Title: TRR1 (Thioredoxin reductase 1), Saccharomyces cerevisiae

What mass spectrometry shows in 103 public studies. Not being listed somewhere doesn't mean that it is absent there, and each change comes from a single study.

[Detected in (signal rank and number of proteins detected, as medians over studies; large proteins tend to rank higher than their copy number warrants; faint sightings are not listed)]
  cultured cells; #270 of 2800 (95 studies, middle half 200 to 360)
  colonies; #360 of 2500 (1 study)
  meiotic cells; #450 of 2600 (1 study)

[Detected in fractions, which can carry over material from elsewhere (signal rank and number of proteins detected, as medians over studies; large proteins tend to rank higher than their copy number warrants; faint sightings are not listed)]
  cultured cells, cytosol; #190 of 2600 (1 study)
  cultured cells, soluble fraction; #210 of 2200 (4 studies, 51 to 350)
  cultured cells, monosome fraction F1; #190 of 1000 (1 study)
  cultured cells, polysome fraction F2 (disomes); #200 of 920 (1 study)
  cultured cells, polysome fraction F3; #210 of 840 (1 study)
  cultured cells, vacuoles; #270 of 1200 (2 studies, 250 to 280)
  cultured cells, 24,000 g pellet; #500 of 3400 (1 study)
  cultured cells, 12,000 g pellet; #540 of 3600 (1 study)
  cultured cells, insoluble fraction; #520 of 3000 (2 studies, 500 to 540)
  cultured cells, 3,000 g pellet; #620 of 3900 (1 study)
  cultured cells, 1,000 g pellet; #630 of 3900 (1 study)
  cultured cells, 6,000 g pellet; #700 of 4000 (1 study)
  cultured cells, mitochondria; #750 of 3300 (2 studies, 620 to 880)

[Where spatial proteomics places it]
  cytosol; yeast cells

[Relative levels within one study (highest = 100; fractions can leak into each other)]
  fractions of cultured cells: whole 100, carbonate-washed membranes 13, crude membranes 10, ER membranes, Rtn1 immunoisolation 3
  fractions of cultured cells: 50 kDa filter retentate 100, 100 kDa filter retentate 73, 30 kDa filter retentate 31
  fractions of cultured cells: cytosol 100, 3,000 g pellet 24, 1,000 g pellet 23, 12,000 g pellet 19, down to 78,000 g pellet 7

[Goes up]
  soluble fraction of Saccharomyces cerevisiae cultures | 46 °C for 30 min vs 25 °C | 1.7-fold (n=3)
  Saccharomyces cerevisiae cells | 42 °C for 60 min vs 25 °C, Hsf1-depleted Msn2/4-deleted cells | 1.6-fold (n=3)
  Saccharomyces cerevisiae wild-type BY4742 cells grown in SCD medium | H2O2 (0.4 mM, 1 h) vs unstressed, wild-type strain | 2.4-fold (n=4)
  Saccharomyces cerevisiae homogenic eIF4G1-only strain cells grown in SCD medium | H2O2 (0.4 mM, 1 h) vs unstressed, eIF4G1-only strain | 2.4-fold (n=4)
  Saccharomyces cerevisiae homogenic eIF4G2-only strain cells grown in SCD medium | H2O2 (0.4 mM, 1 h) vs unstressed, eIF4G2-only strain | 2.1-fold (n=3)
  clarified lysate of Saccharomyces cerevisiae BY4742 cells from log-phase culture | desiccated and rehydrated soluble fraction vs total lysate | 2-fold (n=3)

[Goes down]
  sucrose gradient fractions of formaldehyde-crosslinked cytoplasmic extracts from Saccharomyces cerevisiae BY4741 cells | 0.45 mM H2O2 (15 min) vs untreated, monosome fraction | 2.3-fold (n=4)
  sucrose gradient fractions of formaldehyde-crosslinked cytoplasmic extracts from Saccharomyces cerevisiae BY4741 cells | 10 mM 3-AT (15 min) vs untreated, monosome fraction | 1.7-fold (n=4)
  whole cells of Saccharomyces cerevisiae strain BY4741 | oleate vs glucose as carbon source | 1.8-fold (n=4)

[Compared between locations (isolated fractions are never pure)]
  Saccharomyces cerevisiae cells expressing Elo3 bait grown in SCD complete medium | Elo3-isolated ER membranes vs whole cell lysate | 20-fold lower (n=3)
  Saccharomyces cerevisiae cells expressing Rtn1 bait grown in SCD complete medium | Rtn1-isolated ER membranes vs whole cell lysate | 14-fold lower (n=3)